== Proteome of mouse H2.35 liver epithelial cells infected with murine hepatitis virus (rows 1–184 of 2953) ==

H2.35 is a mouse hepatocyte-derived epithelial line, transformed with a temperature-sensitive SV40 T antigen and grown at 35 °C. The cells were infected with murine hepatitis virus strain A59, a mouse betacoronavirus used as a stand-in for SARS-CoV-2, and kept for 24 hours in low-serum medium with 0.5% DMSO as the drug-vehicle control before whole cells were analysed.

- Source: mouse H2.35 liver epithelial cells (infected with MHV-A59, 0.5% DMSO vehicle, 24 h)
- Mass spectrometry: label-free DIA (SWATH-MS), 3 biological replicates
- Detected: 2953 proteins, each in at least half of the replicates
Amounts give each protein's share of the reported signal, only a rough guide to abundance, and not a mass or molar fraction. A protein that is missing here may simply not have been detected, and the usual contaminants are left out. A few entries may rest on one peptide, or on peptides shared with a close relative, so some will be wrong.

gene,accession,name,organism,amount (ppm),detected in
H4c1,P62806,Histone H4,Mus musculus,170000,3/3
N,P03416,Nucleoprotein,Murine coronavirus,95000,3/3
Krt8,P11679,"Keratin, type II cytoskeletal 8",Mus musculus,25000,3/3
Lgals1,P16045,Galectin-1,Mus musculus,23000,3/3
Ahnak,E9Q616,AHNAK nucleoprotein (desmoyokin),Mus musculus,21000,3/3
M,P03415,Membrane protein,Murine coronavirus,18000,3/3
Krt18,P05784,"Keratin, type I cytoskeletal 18",Mus musculus,16000,3/3
H1-5,P43276,Histone H1.5,Mus musculus,15000,3/3
Ncl,P09405,Nucleolin,Mus musculus,14000,3/3
Pkm,P52480,Pyruvate kinase PKM,Mus musculus,13000,3/3
Eef1a1,P10126,Elongation factor 1-alpha 1,Mus musculus,12000,3/3
Eef2,P58252,Elongation factor 2,Mus musculus,12000,3/3
Hspd1,P63038,"60 kDa heat shock protein, mitochondrial",Mus musculus,7400,3/3
S100a6,P14069,Protein S100-A6,Mus musculus,6900,3/3
Atp5f1b,P56480,"ATP synthase F(1) complex catalytic subunit beta, mitochondrial",Mus musculus,6800,3/3
Hsp90ab1,P11499,Heat shock protein HSP 90-beta,Mus musculus,6500,3/3
Rps3a,P97351,Small ribosomal subunit protein eS1,Mus musculus,6300,3/3
Ppia,P17742,Peptidyl-prolyl cis-trans isomerase A,Mus musculus,6300,3/3
Tubb5,P99024,Tubulin beta-5 chain,Mus musculus,6200,3/3
Lmna,P48678,Prelamin-A/C,Mus musculus,6200,3/3
Mdh2,P08249,"Malate dehydrogenase, mitochondrial",Mus musculus,6100,3/3
Pgam1,Q9DBJ1,Phosphoglycerate mutase 1,Mus musculus,5900,3/3
H1-4,P43274,Histone H1.4,Mus musculus,5900,3/3
Myh9,Q8VDD5,Myosin-9,Mus musculus,5800,3/3
Rpl4,Q9D8E6,Large ribosomal subunit protein uL4,Mus musculus,5600,3/3
Mif,P34884,Macrophage migration inhibitory factor,Mus musculus,5400,3/3
S,P11224,Spike glycoprotein,Murine coronavirus,5100,3/3
Rpl7a,P12970,Large ribosomal subunit protein eL8,Mus musculus,5100,3/3
Hspa5,P20029,Endoplasmic reticulum chaperone BiP,Mus musculus,5000,3/3
H1-0,P10922,Histone H1.0,Mus musculus,4800,3/3
Hnrnpu,Q8VEK3,Heterogeneous nuclear ribonucleoprotein U,Mus musculus,4800,3/3
Rps16,P14131,Small ribosomal subunit protein uS9,Mus musculus,4700,3/3
Slc25a5,P51881,ADP/ATP translocase 2,Mus musculus,4600,3/3
Phgdh,Q61753,D-3-phosphoglycerate dehydrogenase,Mus musculus,4500,3/3
Sod1,P08228,Superoxide dismutase [Cu-Zn],Mus musculus,4500,3/3
Tpi1,P17751,Triosephosphate isomerase,Mus musculus,4400,3/3
Vim,P20152,Vimentin,Mus musculus,4200,3/3
Pcna,P17918,Proliferating cell nuclear antigen,Mus musculus,4100,3/3
Shmt2,Q9CZN7,"Serine hydroxymethyltransferase, mitochondrial",Mus musculus,4100,3/3
Rps4x,P62702,Small ribosomal subunit protein eS4,Mus musculus,4000,3/3
Rpl13,P47963,Large ribosomal subunit protein eL13,Mus musculus,3900,3/3
Tagln2,Q9WVA4,Transgelin-2,Mus musculus,3900,3/3
Pdia3,P27773,Protein disulfide-isomerase A3,Mus musculus,3800,3/3
Eef1g,Q9D8N0,Elongation factor 1-gamma,Mus musculus,3500,3/3
Rps7,P62082,Small ribosomal subunit protein eS7,Mus musculus,3500,3/3
Got2,P05202,"Aspartate aminotransferase, mitochondrial",Mus musculus,3400,3/3
Rps3,P62908,Small ribosomal subunit protein uS3,Mus musculus,3400,3/3
Aars1,Q8BGQ7,"Alanine--tRNA ligase, cytoplasmic",Mus musculus,3200,3/3
Hnrnpa2b1,O88569,Heterogeneous nuclear ribonucleoproteins A2/B1,Mus musculus,3200,3/3
H1-1,P43275,Histone H1.1,Mus musculus,3100,3/3
Hspa9,P38647,"Stress-70 protein, mitochondrial",Mus musculus,3100,3/3
Stip1,Q60864,Stress-induced-phosphoprotein 1,Mus musculus,3000,3/3
Rpl6,P47911,Large ribosomal subunit protein eL6,Mus musculus,3000,3/3
Rpl12,P35979,Large ribosomal subunit protein uL11,Mus musculus,2900,3/3
Rpl23a,P62751,Large ribosomal subunit protein uL23,Mus musculus,2900,3/3
Ptma,P26350,Prothymosin alpha,Mus musculus,2900,3/3
Rps8,P62242,Small ribosomal subunit protein eS8,Mus musculus,2800,3/3
Rack1,P68040,Small ribosomal subunit protein RACK1,Mus musculus,2800,3/3
Vcp,Q01853,Transitional endoplasmic reticulum ATPase,Mus musculus,2800,3/3
Rpl27a,P14115,Large ribosomal subunit protein uL15,Mus musculus,2700,3/3
Slc25a4,P48962,ADP/ATP translocase 1,Mus musculus,2700,3/3
Rps20,P60867,Small ribosomal subunit protein uS10,Mus musculus,2600,3/3
Rpl14,Q9CR57,Large ribosomal subunit protein eL14,Mus musculus,2500,3/3
H1-2,P15864,Histone H1.2,Mus musculus,2500,3/3
Hsp90aa1,P07901,Heat shock protein HSP 90-alpha,Mus musculus,2500,3/3
Aco2,Q99KI0,"Aconitate hydratase, mitochondrial",Mus musculus,2500,3/3
Lrrc59,Q922Q8,Leucine-rich repeat-containing protein 59,Mus musculus,2400,3/3
Cstb,Q62426,Cystatin-B,Mus musculus,2300,3/3
Eif4a1,P60843,Eukaryotic initiation factor 4A-I,Mus musculus,2300,3/3
H1-3,P43277,Histone H1.3,Mus musculus,2300,2/3
Rps6,P62754,Small ribosomal subunit protein eS6,Mus musculus,2200,3/3
Cs,Q9CZU6,"Citrate synthase, mitochondrial",Mus musculus,2200,3/3
Calr,P14211,Calreticulin,Mus musculus,2200,3/3
Rpl24,Q8BP67,Large ribosomal subunit protein eL24,Mus musculus,2200,3/3
Txn,P10639,Thioredoxin,Mus musculus,2200,3/3
Rpl8,P62918,Large ribosomal subunit protein uL2,Mus musculus,2200,3/3
P4hb,P09103,Protein disulfide-isomerase,Mus musculus,2200,3/3
Uba1,Q02053,Ubiquitin-like modifier-activating enzyme 1,Mus musculus,2100,3/3
Pgk1,P09411,Phosphoglycerate kinase 1,Mus musculus,2100,3/3
Arhgdia,Q99PT1,Rho GDP-dissociation inhibitor 1,Mus musculus,2100,3/3
Rpl23,P62830,Large ribosomal subunit protein uL14,Mus musculus,2000,3/3
Rpl27,P61358,Large ribosomal subunit protein eL27,Mus musculus,2000,3/3
Tcp1,P11983,T-complex protein 1 subunit alpha,Mus musculus,2000,3/3
Anxa3,O35639,Annexin A3,Mus musculus,1900,3/3
Pa2g4,P50580,Proliferation-associated protein 2G4,Mus musculus,1900,3/3
Hspa8,P63017,Heat shock cognate 71 kDa protein,Mus musculus,1800,2/3
Nup85,Q8R480,Nuclear pore complex protein Nup85,Mus musculus,1700,3/3
Clic1,Q9Z1Q5,Chloride intracellular channel protein 1,Mus musculus,1700,3/3
Hspe1,Q64433,"10 kDa heat shock protein, mitochondrial",Mus musculus,1700,3/3
Hmgb2,P30681,High mobility group protein B2,Mus musculus,1700,3/3
Kpnb1,P70168,Importin subunit beta-1,Mus musculus,1700,3/3
Uap1l1,Q3TW96,UDP-N-acetylhexosamine pyrophosphorylase-like protein 1,Mus musculus,1600,3/3
Rpl35a,O55142,Large ribosomal subunit protein eL33,Mus musculus,1600,3/3
Gpi,P06745,Glucose-6-phosphate isomerase,Mus musculus,1600,3/3
Rplp1,P47955,Large ribosomal subunit protein P1,Mus musculus,1600,3/3
Anxa5,P48036,Annexin A5,Mus musculus,1600,3/3
Pcbp1,P60335,Poly(rC)-binding protein 1,Mus musculus,1500,3/3
Rps21,Q9CQR2,Small ribosomal subunit protein eS21,Mus musculus,1500,3/3
S100a11,P50543,Protein S100-A11,Mus musculus,1500,3/3
Ahcy,P50247,Adenosylhomocysteinase,Mus musculus,1500,3/3
Idh2,P54071,"Isocitrate dehydrogenase [NADP], mitochondrial",Mus musculus,1500,3/3
Mcm5,P49718,DNA replication licensing factor MCM5,Mus musculus,1500,3/3
Sfpq,Q8VIJ6,"Splicing factor, proline- and glutamine-rich",Mus musculus,1400,3/3
Mcm3,P25206,DNA replication licensing factor MCM3,Mus musculus,1400,3/3
Atic,Q9CWJ9,Bifunctional purine biosynthesis protein ATIC,Mus musculus,1400,3/3
Adh7,Q64437,All-trans-retinol dehydrogenase [NAD(+)] ADH7,Mus musculus,1400,3/3
Srsf3,P84104,Serine/arginine-rich splicing factor 3,Mus musculus,1300,3/3
Rplp2,P99027,Large ribosomal subunit protein P2,Mus musculus,1300,3/3
Mybbp1a,Q7TPV4,Myb-binding protein 1A,Mus musculus,1300,3/3
Tmpo,Q61029,"Lamina-associated polypeptide 2, isoforms beta/delta/epsilon/gamma",Mus musculus,1300,3/3
Rpl28,P41105,Large ribosomal subunit protein eL28,Mus musculus,1300,3/3
Rps17,P63276,Small ribosomal subunit protein eS17,Mus musculus,1300,3/3
Mcm7,Q61881,DNA replication licensing factor MCM7,Mus musculus,1200,3/3
Rpl3,P27659,Large ribosomal subunit protein uL3,Mus musculus,1200,3/3
Ddx21,Q9JIK5,Nucleolar RNA helicase 2,Mus musculus,1200,3/3
Krt19,P19001,"Keratin, type I cytoskeletal 19",Mus musculus,1200,3/3
Ran,P62827,GTP-binding nuclear protein Ran,Mus musculus,1200,3/3
Flnc,Q8VHX6,Filamin-C,Mus musculus,1200,3/3
Vat1,Q62465,Synaptic vesicle membrane protein VAT-1 homolog,Mus musculus,1200,3/3
Rpl5,P47962,Large ribosomal subunit protein uL18,Mus musculus,1200,3/3
Mtco2,P00405,Cytochrome c oxidase subunit 2,Mus musculus,1200,3/3
Rpl11,Q9CXW4,Large ribosomal subunit protein uL5,Mus musculus,1100,3/3
Canx,P35564,Calnexin,Mus musculus,1100,3/3
Atp1a1,Q8VDN2,Sodium/potassium-transporting ATPase subunit alpha-1,Mus musculus,1100,3/3
Prpf19,Q99KP6,Pre-mRNA-processing factor 19,Mus musculus,1100,3/3
Wdr1,O88342,WD repeat-containing protein 1,Mus musculus,1100,3/3
Mcm2,P97310,DNA replication licensing factor MCM2,Mus musculus,1100,3/3
Rps14,P62264,Small ribosomal subunit protein uS11,Mus musculus,1000,3/3
Iqgap1,Q9JKF1,Ras GTPase-activating-like protein IQGAP1,Mus musculus,1000,3/3
Ahnak2,A0A7N9VR94,AHNAK nucleoprotein 2,Mus musculus,1000,3/3
Lonp1,Q8CGK3,"Lon protease homolog, mitochondrial",Mus musculus,1000,3/3
Flnb,Q80X90,Filamin-B,Mus musculus,1000,3/3
G3bp1,P97855,Ras GTPase-activating protein-binding protein 1,Mus musculus,1000,3/3
Mcm4,P49717,DNA replication licensing factor MCM4,Mus musculus,1000,3/3
Cct2,P80314,T-complex protein 1 subunit beta,Mus musculus,1000,3/3
Cct5,P80316,T-complex protein 1 subunit epsilon,Mus musculus,990,3/3
Rps26,P62855,Small ribosomal subunit protein eS26,Mus musculus,980,3/3
Srsf2,Q62093,Serine/arginine-rich splicing factor 2,Mus musculus,980,3/3
Ezr,P26040,Ezrin,Mus musculus,970,3/3
Rpl35,Q6ZWV7,Large ribosomal subunit protein uL29,Mus musculus,970,3/3
Myl6b,Q8CI43,Myosin light chain 6B,Mus musculus,970,3/3
Rpl32,P62911,Large ribosomal subunit protein eL32,Mus musculus,970,3/3
Ppp2r1a,Q76MZ3,Serine/threonine-protein phosphatase 2A 65 kDa regulatory subunit A alpha isoform,Mus musculus,960,3/3
Pfn1,P62962,Profilin-1,Mus musculus,950,3/3
Trim28,Q62318,Transcription intermediary factor 1-beta,Mus musculus,950,3/3
Tpt1,P63028,Translationally-controlled tumor protein,Mus musculus,930,3/3
Adss2,P46664,Adenylosuccinate synthetase isozyme 2,Mus musculus,930,3/3
Ptms,Q9D0J8,Parathymosin,Mus musculus,930,3/3
Glud1,P26443,"Glutamate dehydrogenase 1, mitochondrial",Mus musculus,890,3/3
Pgd,Q9DCD0,"6-phosphogluconate dehydrogenase, decarboxylating",Mus musculus,890,3/3
Rars1,Q9D0I9,"Arginine--tRNA ligase, cytoplasmic",Mus musculus,880,3/3
Etfa,Q99LC5,"Electron transfer flavoprotein subunit alpha, mitochondrial",Mus musculus,870,3/3
Rpl22,P67984,Large ribosomal subunit protein eL22,Mus musculus,860,3/3
Cox4i1,P19783,"Cytochrome c oxidase subunit 4 isoform 1, mitochondrial",Mus musculus,860,3/3
Paics,Q9DCL9,Bifunctional phosphoribosylaminoimidazole carboxylase/phosphoribosylaminoimidazole succinocarboxamide synthetase,Mus musculus,850,3/3
Tkt,P40142,Transketolase,Mus musculus,850,3/3
Snrpd2,P62317,Small nuclear ribonucleoprotein Sm D2,Mus musculus,850,3/3
Isyna1,Q9JHU9,Inositol-3-phosphate synthase 1,Mus musculus,840,3/3
Nono,Q99K48,Non-POU domain-containing octamer-binding protein,Mus musculus,840,3/3
Eprs1,Q8CGC7,Bifunctional glutamate/proline--tRNA ligase,Mus musculus,840,3/3
Hsp90b1,P08113,Endoplasmin,Mus musculus,830,3/3
Snd1,Q78PY7,Staphylococcal nuclease domain-containing protein 1,Mus musculus,820,3/3
Vcl,Q64727,Vinculin,Mus musculus,820,3/3
Ywhae,P62259,14-3-3 protein epsilon,Mus musculus,810,3/3
Snu13,Q9D0T1,NHP2-like protein 1,Mus musculus,810,3/3
Rps9,Q6ZWN5,Small ribosomal subunit protein uS4,Mus musculus,790,3/3
Hint1,P70349,Adenosine 5'-monophosphoramidase HINT1,Mus musculus,790,3/3
Actr2,P61161,Actin-related protein 2,Mus musculus,790,3/3
Hnrnpc,Q9Z204,Heterogeneous nuclear ribonucleoproteins C1/C2,Mus musculus,790,3/3
Niban2,Q8R1F1,Protein Niban 2,Mus musculus,780,3/3
Rpl7,P14148,Large ribosomal subunit protein uL30,Mus musculus,770,3/3
Rpsa,P14206,Small ribosomal subunit protein uS2,Mus musculus,770,3/3
Ywhaq,P68254,14-3-3 protein theta,Mus musculus,770,3/3
Elavl1,P70372,ELAV-like protein 1,Mus musculus,760,3/3
Gars1,Q9CZD3,Glycine--tRNA ligase,Mus musculus,750,3/3
Prdx3,P20108,"Thioredoxin-dependent peroxide reductase, mitochondrial",Mus musculus,740,3/3
Dstn,Q9R0P5,Destrin,Mus musculus,730,3/3
Tars1,Q9D0R2,"Threonine--tRNA ligase 1, cytoplasmic",Mus musculus,730,3/3
Rps23,P62267,Small ribosomal subunit protein uS12,Mus musculus,720,3/3
Msn,P26041,Moesin,Mus musculus,720,3/3
Dars1,Q922B2,"Aspartate--tRNA ligase, cytoplasmic",Mus musculus,710,3/3
Fkbp4,P30416,Peptidyl-prolyl cis-trans isomerase FKBP4,Mus musculus,700,3/3
Sf3b2,Q3UJB0,Splicing factor 3B subunit 2,Mus musculus,680,3/3
Got1,P05201,"Aspartate aminotransferase, cytoplasmic",Mus musculus,680,3/3

The viral nucleoprotein, membrane protein and spike glycoprotein rank among the most abundant proteins, which points to a heavily infected culture at 24 hours. Otherwise histones, keratins 8 and 18, translation factors and glycolytic enzymes lead the list, a pattern typical of proliferating cultured epithelial cells rather than differentiated liver tissue.